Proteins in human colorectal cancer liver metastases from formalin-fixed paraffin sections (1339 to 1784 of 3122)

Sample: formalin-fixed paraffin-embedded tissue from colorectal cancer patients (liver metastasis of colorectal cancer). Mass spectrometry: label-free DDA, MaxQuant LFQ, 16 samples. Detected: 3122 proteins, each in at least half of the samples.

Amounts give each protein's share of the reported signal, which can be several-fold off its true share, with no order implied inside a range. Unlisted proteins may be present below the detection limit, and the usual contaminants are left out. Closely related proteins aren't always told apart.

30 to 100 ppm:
Symbol,Protein
ABCF1,ATP-binding cassette sub-family F member 1
ABHD10,"Palmitoyl-protein thioesterase ABHD10, mitochondrial"
ABRACL,Costars family protein ABRACL
ACAD9,"Complex I assembly factor ACAD9, mitochondrial"
ACIN1,Apoptotic chromatin condensation inducer in the nucleus
ACOT7,Cytosolic acyl coenzyme A thioester hydrolase
ACOX2,Peroxisomal acyl-coenzyme A oxidase 2
ACSL3,Fatty acid CoA ligase Acsl3
ACSS1,"Acetyl-coenzyme A synthetase 2-like, mitochondrial"
ACSS2,"Acetyl-coenzyme A synthetase, cytoplasmic"
ACTL6A,Actin-like protein 6A
ADD3,Gamma-adducin
ADSL,Adenylosuccinate lyase
AGPS,"Alkyldihydroxyacetonephosphate synthase, peroxisomal"
ALDH16A1,Aldehyde dehydrogenase family 16 member A1
AMACR,Alpha-methylacyl-CoA racemase
AMBP,Protein AMBP
AP1M2,AP-1 complex subunit mu-2
APOC1,Apolipoprotein C-I
APOD,Apolipoprotein D
ARFIP1,Arfaptin-1
ARHGEF1,Rho guanine nucleotide exchange factor 1
ARL1,ADP-ribosylation factor-like protein 1
ASPDH,Aspartate dehydrogenase domain-containing protein
ATP13A1,Endoplasmic reticulum transmembrane helix translocase
ATP1B3,Sodium/potassium-transporting ATPase subunit beta-3
ATP6V1E1,V-type proton ATPase subunit E 1
ATP6V1H,V-type proton ATPase subunit H
B4E1B2,Serotransferrin
BCAT2,"Branched-chain-amino-acid aminotransferase, mitochondrial"
BCLAF1,Bcl-2-associated transcription factor 1
BDH2,Dehydrogenase/reductase SDR family member 6
BOLA2,BolA-like protein 2
BPHL,Serine hydrolase BPHL
C1QA,Complement C1q subcomponent subunit A
C1R,Complement C1r subcomponent
C1S,Complement C1s subcomponent
C4B,Complement C4-B
C6,Complement component C6
C8A,Complement component C8 alpha chain
C8G,Complement component C8 gamma chain
CAMK2D,Calcium/calmodulin-dependent protein kinase type II subunit delta
CAPRIN1,Caprin-1
CARHSP1,Calcium-regulated heat-stable protein 1
CARS1,"Cysteine--tRNA ligase, cytoplasmic"
CASP1,Caspase-1
CASP6,Caspase-6
CAVIN1,Caveolae-associated protein 1
CD2AP,CD2-associated protein
CD59,CD59 glycoprotein
CD74,HLA class II histocompatibility antigen gamma chain
CDK5RAP3,CDK5 regulatory subunit-associated protein 3
CEACAM1,Cell adhesion molecule CEACAM1
CFI,Complement factor I
CHCHD2/CHCHD2P9,Coiled-coil-helix-coiled-coil-helix domain-containing protein 2
CHCHD3,MICOS complex subunit MIC19
CLDN3,Claudin-3
CLIC4,Chloride intracellular channel protein 4
CLTB,Clathrin light chain B
CLUH,Clustered mitochondria protein homolog
CMBL,Carboxymethylenebutenolidase homolog
CNOT1,CCR4-NOT transcription complex subunit 1
COL15A1,Collagen alpha-1(XV) chain
COPS2,COP9 signalosome complex subunit 2
COPS4,COP9 signalosome complex subunit 4
COX7A2,"Cytochrome c oxidase subunit 7A2, mitochondrial"
CPOX,"Oxygen-dependent coproporphyrinogen-III oxidase, mitochondrial"
CPPED1,Serine/threonine-protein phosphatase CPPED1
CPSF6,Cleavage and polyadenylation specificity factor subunit 6
CRAT,Carnitine O-acetyltransferase
CRIP2,Cysteine-rich protein 2
CRK,Adapter molecule crk
CRTAP,Cartilage-associated protein
CRYAB,Alpha-crystallin B chain
CSDE1,Cold shock domain-containing protein E1
CSK,Tyrosine-protein kinase CSK
CSNK1A1,Casein kinase I isoform alpha
CSNK2B,Casein kinase II subunit beta
CTH,Cystathionine gamma-lyase
CTSA,Lysosomal protective protein
CUL1,Cullin-1
CUL3,Cullin-3
CUL4A,Cullin-4A
CYBB,NADPH oxidase 2
CYP2A6/CYP2A13/CYP2A7,Cytochrome P450 2A6
CYP2C8,Cytochrome P450 2C8
CYP2D6,Cytochrome P450 2D6
CYP2S1,Cytochrome P450 2S1
DAZAP1,DAZ-associated protein 1
DCPS,m7GpppX diphosphatase
DDX19A,
DDX21,Nucleolar RNA helicase 2
DHRS7B,Dehydrogenase/reductase SDR family member 7B
DIABLO,Diablo IAP-binding mitochondrial protein
DKFZp686H17246,Uncharacterized protein DKFZp686H17246
DMGDH,"Dimethylglycine dehydrogenase, mitochondrial"
DNAJA1,DnaJ homolog subfamily A member 1
DNAJB1,DnaJ homolog subfamily B member 1
DNAJB11,DnaJ homolog subfamily B member 11
DNAJC11,DnaJ homolog subfamily C member 11
DNAJC8,DnaJ homolog subfamily C member 8
DPM1,Dolichol-phosphate mannosyltransferase subunit 1
DPP4,Dipeptidyl peptidase 4
DPP7,Dipeptidyl peptidase 2
DPYS,Dihydropyrimidinase
DUSP3,Dual specificity protein phosphatase 3
DYNC1I2,Cytoplasmic dynein 1 intermediate chain 2
DYNC1LI2,Cytoplasmic dynein 1 light intermediate chain 2
ECHDC1,Ethylmalonyl-CoA decarboxylase
ECPAS,Proteasome adapter and scaffold protein ECM29
EDC4,Enhancer of mRNA-decapping protein 4
EDF1,Endothelial differentiation-related factor 1
EEF1E1,Eukaryotic translation elongation factor 1 epsilon-1
EIF1,Eukaryotic translation initiation factor 1
EIF2B1,Translation initiation factor eIF2B subunit alpha
EIF3G,Eukaryotic translation initiation factor 3 subunit G
EIF3K,Eukaryotic translation initiation factor 3 subunit K
EIF4B,Eukaryotic translation initiation factor 4B
EIF4E,Eukaryotic translation initiation factor 4E
EIF4G2,Eukaryotic translation initiation factor 4 gamma 2
ELOC,Elongin-C
EMC1,ER membrane protein complex subunit 1
EMD,Emerin
EML2,Echinoderm microtubule-associated protein-like 2
EPCAM,Epithelial cell adhesion molecule
EPS8L2,Epidermal growth factor receptor kinase substrate 8-like protein 2
EPS8L3,Epidermal growth factor receptor kinase substrate 8-like protein 3
ERAP2,Endoplasmic reticulum aminopeptidase 2
ESYT2,Extended synaptotagmin-2
ETFDH,"Electron transfer flavoprotein-ubiquinone oxidoreductase, mitochondrial"
EWSR1,RNA-binding protein EWS
F9,Coagulation factor IX
FAHD1,"Oxaloacetate tautomerase FAHD1, mitochondrial"
FAM162A,Protein FAM162A
FAM98B,Protein FAM98B
FBLN5,Fibulin-5
FDXR,"NADPH:adrenodoxin oxidoreductase, mitochondrial"
FEN1,Flap endonuclease 1
FERMT1,Fermitin family homolog 1
FGFR2,Fibroblast growth factor receptor 2
FHL1,Four and a half LIM domains protein 1
FIS1,Mitochondrial fission 1 protein
FKBP10,Peptidyl-prolyl cis-trans isomerase FKBP10
FKBP2,Peptidyl-prolyl cis-trans isomerase FKBP2
FKBP9,Peptidyl-prolyl cis-trans isomerase FKBP9
FLNC,Filamin-C
FLOT2,Flotillin-2
FMOD,Fibromodulin
FUBP3,Far upstream element-binding protein 3
FUCA1,Tissue alpha-L-fucosidase
FUS,RNA-binding protein FUS
GALM,Galactose mutarotase
GALNT4,Polypeptide N-acetylgalactosaminyltransferase 4
GBE1,"1,4-alpha-glucan-branching enzyme"
GBP1,Guanylate-binding protein 1
GET3,ATPase GET3
GFM1,"Elongation factor G, mitochondrial"
GLDC,"Glycine dehydrogenase (decarboxylating), mitochondrial"
GLS,"Glutaminase kidney isoform, mitochondrial"
GLUL,Glutamine synthetase
GMFB,Glia maturation factor beta
GMPPB,Mannose-1-phosphate guanylyltransferase catalytic subunit beta
GNB4,Guanine nucleotide-binding protein subunit beta-4
GORASP2,Golgi reassembly-stacking protein 2
GPD1,"Glycerol-3-phosphate dehydrogenase [NAD(+)], cytoplasmic"
GPRC5A,Retinoic acid-induced protein 3
GPS1,COP9 signalosome complex subunit 1
GPX4,Phospholipid hydroperoxide glutathione peroxidase GPX4
GRPEL1,"GrpE protein homolog 1, mitochondrial"
GSTM3,Glutathione S-transferase Mu 3
GTPBP4,GTP-binding protein 4
GYG1,Glycogenin-1
H1-10,Histone H1.10
H2AC20/H2AC18,Histone H2A type 2-C
H2BC1,Histone H2B type 1-A
H3C1,Histone H3.1
HAAO,"3-hydroxyanthranilate 3,4-dioxygenase"
HAGH,"Hydroxyacylglutathione hydrolase, mitochondrial"
HBG2,Hemoglobin subunit gamma-2
HDAC1,Histone deacetylase 1
HEBP2,Heme-binding protein 2
HK2,Hexokinase-2
HK3,Hexokinase-3
HLA-DQB1,"HLA class II histocompatibility antigen, DQ beta 1 chain"
HMGB3,High mobility group protein B3
HMOX2,Heme oxygenase 2
HNMT,Histamine N-methyltransferase
HNRNPA0,Heterogeneous nuclear ribonucleoprotein A0
HSD17B13,17-beta-hydroxysteroid dehydrogenase 13
HTATIP2,Protein HTATIP2
IDE,Insulin-degrading enzyme
IDH3G,"Isocitrate dehydrogenase [NAD] subunit gamma, mitochondrial"
IGFBP7,Insulin-like growth factor-binding protein 7
IL4I1,L-amino-acid oxidase
IMPA1,Inositol monophosphatase 1
INF2,Inverted formin-2
IPO4,Importin-4
ISG15,Ubiquitin-like protein ISG15
ISOC1,Isochorismatase domain-containing protein 1
ISOC2,Isochorismatase domain-containing protein 2
IST1,IST1 homolog
ITGAV,Integrin alpha-V
ITPA,Inosine triphosphate pyrophosphatase
JCHAIN,Immunoglobulin J chain
KHK,Ketohexokinase
KRAS,GTPase KRas
KRT7,"Keratin, type II cytoskeletal 7"
LACTB,"Serine beta-lactamase-like protein LACTB, mitochondrial"
LACTB2,Endoribonuclease LACTB2
LAMB2,Laminin subunit beta-2
LAMP2,Lysosome-associated membrane glycoprotein 2
LANCL1,Glutathione S-transferase LANCL1
LGMN,Legumain
LIMS1,LIM and senescent cell antigen-like-containing domain protein 1
LRRC10B,Leucine-rich repeat-containing protein 10B
LSM4,U6 snRNA-associated Sm-like protein LSm4
LSP1,Lymphocyte-specific protein 1
LSS,Lanosterol synthase
LUC7L2,Putative RNA-binding protein Luc7-like 2
LXN,Latexin
LYPLA2,Acyl-protein thioesterase 2
LYPLAL1,Lysophospholipase-like protein 1
M0QYT0,RRM domain-containing protein
M6PR,Cation-dependent mannose-6-phosphate receptor
MACROH2A2,Core histone macro-H2A.2
MAGOHB,Protein mago nashi homolog 2
MAP2K2,Dual specificity mitogen-activated protein kinase kinase 2
MARCKS,Myristoylated alanine-rich C-kinase substrate
MCCC1,"Methylcrotonoyl-CoA carboxylase subunit alpha, mitochondrial"
MCM7,DNA replication licensing factor MCM7
MCTS1,Malignant T-cell-amplified sequence 1
MCU,"Calcium uniporter protein, mitochondrial"
METAP1,Methionine aminopeptidase 1
MISP,Mitotic interactor and substrate of PLK1
MMP9,Matrix metalloproteinase-9
MRPL37,Large ribosomal subunit protein mL37
MRPL4,Large ribosomal subunit protein uL4m
MRPS22,Small ribosomal subunit protein mS22
MTA2,Metastasis-associated protein MTA2
MTARC2,Mitochondrial amidoxime reducing component 2
MUC13,Mucin-13
MUT,"Methylmalonyl-CoA mutase, mitochondrial"
MX1,Interferon-induced GTP-binding protein Mx1
MYDGF,Myeloid-derived growth factor
MZB1,Marginal zone B- and B1-cell-specific protein
NAA15,"N-alpha-acetyltransferase 15, NatA auxiliary subunit"
NAP1L1,Nucleosome assembly protein 1-like 1
NAXD,ATP-dependent (S)-NAD(P)H-hydrate dehydratase
NAXE,NAD(P)H-hydrate epimerase
NCBP1,Nuclear cap-binding protein subunit 1
NCEH1,Neutral cholesterol ester hydrolase 1
NDRG2,Protein NDRG2
NDUFA10,"NADH dehydrogenase [ubiquinone] 1 alpha subcomplex subunit 10, mitochondrial"
NDUFA12,NADH dehydrogenase [ubiquinone] 1 alpha subcomplex subunit 12
NDUFA13,NADH dehydrogenase [ubiquinone] 1 alpha subcomplex subunit 13
NDUFA4,Cytochrome c oxidase subunit NDUFA4
NDUFA5,NADH dehydrogenase [ubiquinone] 1 alpha subcomplex subunit 5
NDUFA6,NADH dehydrogenase [ubiquinone] 1 alpha subcomplex subunit 6
NDUFB10,NADH dehydrogenase [ubiquinone] 1 beta subcomplex subunit 10
NDUFB4,NADH dehydrogenase [ubiquinone] 1 beta subcomplex subunit 4
NDUFB5,"NADH dehydrogenase [ubiquinone] 1 beta subcomplex subunit 5, mitochondrial"
NDUFB9,NADH dehydrogenase [ubiquinone] 1 beta subcomplex subunit 9
NHERF1,Na(+)/H(+) exchange regulatory cofactor NHE-RF1
NIPSNAP2,Protein NipSnap homolog 2
NIT1,Deaminated glutathione amidase
NPC2,NPC intracellular cholesterol transporter 2
NSFL1C,NSFL1 cofactor p47
NSUN2,RNA cytosine C(5)-methyltransferase NSUN2
NT5C2,Cytosolic purine 5'-nucleotidase
NUP155,Nuclear pore complex protein Nup155
NUP205,Nuclear pore complex protein Nup205
NUP93,Nuclear pore complex protein Nup93
OCIAD1,OCIA domain-containing protein 1
OPLAH,5-oxoprolinase
OXSR1,Serine/threonine-protein kinase OSR1
P4HA1,Prolyl 4-hydroxylase subunit alpha-1
PAFAH1B3,Platelet-activating factor acetylhydrolase IB subunit alpha1
PBLD,Phenazine biosynthesis-like domain-containing protein
PDCD10,Programmed cell death protein 10
PDCD4,Programmed cell death protein 4
PDCD5,Programmed cell death protein 5
PDIA5,Protein disulfide-isomerase A5
PEA15,Astrocytic phosphoprotein PEA-15
PFAS,Phosphoribosylformylglycinamidine synthase
PFDN6,Prefoldin subunit 6
PFKM,"ATP-dependent 6-phosphofructokinase, muscle type"
PGAM5,"Serine/threonine-protein phosphatase PGAM5, mitochondrial"
PGLYRP2,N-acetylmuramoyl-L-alanine amidase
PHPT1,14 kDa phosphohistidine phosphatase
PIPOX,Peroxisomal sarcosine oxidase
PLD3,5'-3' exonuclease PLD3
PLOD1,"Procollagen-lysine,2-oxoglutarate 5-dioxygenase 1"
PLPBP,Pyridoxal phosphate homeostasis protein
PNPT1,"Polyribonucleotide nucleotidyltransferase 1, mitochondrial"
POF1B,Protein POF1B
POFUT1,GDP-fucose protein O-fucosyltransferase 1
PPCS,Phosphopantothenate--cysteine ligase
PPM1G,Protein phosphatase 1G
PPP1CB,Serine/threonine-protein phosphatase PP1-beta catalytic subunit
PPP2R2A,Serine/threonine-protein phosphatase 2A 55 kDa regulatory subunit B alpha isoform
PPP3CA,Protein phosphatase 3 catalytic subunit alpha
PPT1,Palmitoyl-protein thioesterase 1
PRKAA1,5'-AMP-activated protein kinase catalytic subunit alpha-1
PRKACB,cAMP-dependent protein kinase catalytic subunit beta
PRKAG1,5'-AMP-activated protein kinase subunit gamma-1
PRKRA,Interferon-inducible double-stranded RNA-dependent protein kinase activator A
PRMT5,Protein arginine N-methyltransferase 5
PRPSAP2,Phosphoribosyl pyrophosphate synthase-associated protein 2
PSAT1,Phosphoserine aminotransferase
PSMB10,Proteasome subunit beta type-10
PSMB5,Proteasome subunit beta type-5
PSMB6,Proteasome subunit beta type-6
PSMB7,Proteasome subunit beta type-7
PSMB9,Proteasome subunit beta type-9
PSMD4,26S proteasome non-ATPase regulatory subunit 4
PSMD9,26S proteasome non-ATPase regulatory subunit 9
PSME3,Proteasome activator complex subunit 3
PSMF1,Proteasome inhibitor PI31 subunit
PSPC1,Paraspeckle component 1
PTCD3,Small ribosomal subunit protein mS39
PTGES2,Prostaglandin E synthase 2
PTGIS,Prostacyclin synthase
PTPA,Serine/threonine-protein phosphatase 2A activator
PTPN1,Tyrosine-protein phosphatase non-receptor type 1
PURA,Transcriptional activator protein Pur-alpha
PXDN,Peroxidasin homolog
PYCR2,Pyrroline-5-carboxylate reductase 2
QPRT,Nicotinate-nucleotide pyrophosphorylase [carboxylating]
RAD50,DNA repair protein RAD50
RALGAPA2,Ral GTPase-activating protein subunit alpha-2
RANBP2,E3 SUMO-protein ligase RanBP2
RANGAP1,Ran GTPase-activating protein 1
RBBP4,Histone-binding protein RBBP4
RBM3,RNA-binding protein 3
RBM39,RNA-binding protein 39
RBM47,RNA-binding protein 47
RBP1,Retinol-binding protein 1
RBP4,Retinol-binding protein 4
RCN3,Reticulocalbin-3
RDH16,Retinol dehydrogenase 16
RNASE2,Non-secretory ribonuclease
RNASET2,Ribonuclease T2
RNPS1,RNA-binding protein with serine-rich domain 1
RPA1,Replication protein A 70 kDa DNA-binding subunit
RPRD1B,Regulation of nuclear pre-mRNA domain-containing protein 1B
RPS29,Small ribosomal subunit protein uS14
RTCA,RNA 3'-terminal phosphate cyclase
RTN3,Reticulon-3
S100P,Protein S100-P
SAFB,Scaffold attachment factor B1
SARDH,"Sarcosine dehydrogenase, mitochondrial"
SARNP,SAP domain-containing ribonucleoprotein
SARS2,"Serine--tRNA ligase, mitochondrial"
SART3,"Spliceosome associated factor 3, U4/U6 recycling protein"
SCFD1,Sec1 family domain-containing protein 1
SDCBP,Syntenin-1
SEC11A,Signal peptidase complex catalytic subunit SEC11A
SEC13,Protein SEC13 homolog
SEC23B,Protein transport protein Sec23B
SEC24D,Protein transport protein Sec24D
SEC63,Translocation protein SEC63 homolog
SEPTIN8,Septin-8
SERPINA4,Kallistatin
SF1,Splicing factor 1
SF3A3,Splicing factor 3A subunit 3
SGPL1,Sphingosine-1-phosphate lyase 1
SH3GLB1,Endophilin-B1
SH3KBP1,SH3 domain-containing kinase-binding protein 1
SKP1,S-phase kinase-associated protein 1
SLC25A4,ADP/ATP translocase 1
SLC27A2,Long-chain fatty acid transport protein 2
SMARCA5,SWI/SNF-related matrix-associated actin-dependent regulator of chromatin subfamily A member 5
SMARCC2,SWI/SNF complex subunit SMARCC2
SNAP23,Synaptosomal-associated protein 23
SNRNP40,U5 small nuclear ribonucleoprotein 40 kDa protein
SNX1,Sorting nexin-1
SNX6,Sorting nexin-6
SPARC,SPARC
SPCS2,Signal peptidase complex subunit 2
SRC,Proto-oncogene tyrosine-protein kinase Src
SRP14,Signal recognition particle 14 kDa protein
SRP68,Signal recognition particle subunit SRP68
SRP72,Signal recognition particle subunit SRP72
SRP9,Signal recognition particle 9 kDa protein
SRPRA,Signal recognition particle receptor subunit alpha
SRRM2,Serine/arginine repetitive matrix protein 2
SRRT,Serrate RNA effector molecule homolog
SRSF10,Serine/arginine-rich splicing factor 10
SRSF5,Serine/arginine-rich splicing factor 5
SRSF6,Serine/arginine-rich splicing factor 6
SRSF9,Serine/arginine-rich splicing factor 9
SSR1,Translocon-associated protein subunit alpha
STAU1,Double-stranded RNA-binding protein Staufen homolog 1
STXBP2,Syntaxin-binding protein 2
SUGT1,Protein SGT1 homolog
SUMF2,Inactive C-alpha-formylglycine-generating enzyme 2
SUN2,SUN domain-containing protein 2
SUPT16H,FACT complex subunit SPT16
SYNGR2,Synaptogyrin-2
TAP1,Antigen peptide transporter 1
TBRG4,FAST kinase domain-containing protein 4
TBXAS1,Thromboxane-A synthase
TCEA1,Transcription elongation factor A protein 1
TCERG1,Transcription elongation regulator 1
TFAM,"Transcription factor A, mitochondrial"
TFG,Protein TFG
THEM6,Protein THEM6
THRAP3,Thyroid hormone receptor-associated protein 3
TJP2,Tight junction protein 2
TMEM109,Voltage-gated monoatomic cation channel TMEM109
TMEM205,Transmembrane protein 205
TMEM33,Transmembrane protein 33
TMOD3,Tropomodulin-3
TMT1B,Thiol S-methyltransferase TMT1B
TMX1,Thioredoxin-related transmembrane protein 1
TNXB,Tenascin-X
TOLLIP,Toll-interacting protein
TOR1AIP1,Torsin-1A-interacting protein 1
TPMT,Thiopurine S-methyltransferase
TRA2B,Transformer-2 protein homolog beta
TSNAX,Translin-associated protein X
TUBB3,Tubulin beta-3 chain
TUBB8,Tubulin beta-8 chain
TWF1,Twinfilin-1
TXNDC12,Thioredoxin domain-containing protein 12
TXNRD2,thioredoxin-disulfide reductase (NADPH)
UBE2D3/UBE2D2,Ubiquitin-conjugating enzyme E2 D3
UBE2L3/UBE2L5,Ubiquitin-conjugating enzyme E2 L3
UBE2M,NEDD8-conjugating enzyme Ubc12
UBQLN1,Ubiquilin-1
UCHL3,Ubiquitin carboxyl-terminal hydrolase isozyme L3
UFC1,Ubiquitin-fold modifier-conjugating enzyme 1
UFM1,Ubiquitin-fold modifier 1
UGT1A1,UDP-glucuronosyltransferase 1A1
UGT1A6,UDP-glucuronosyltransferase 1A6
UGT2B17,UDP-glucuronosyltransferase 2B17
UGT2B4,UDP-glucuronosyltransferase 2B4
UNC45A,Protein unc-45 homolog A
URB1,Nucleolar pre-ribosomal-associated protein 1
V-kappa-1,Rheumatoid factor C6 light chain
VBP1,Prefoldin subunit 3
VPS13C,Intermembrane lipid transfer protein VPS13C
VWA8,von Willebrand factor A domain-containing protein 8
WASHC5,WASH complex subunit 5
YKT6,Synaptobrevin homolog YKT6
ZNF207,BUB3-interacting and GLEBS motif-containing protein ZNF207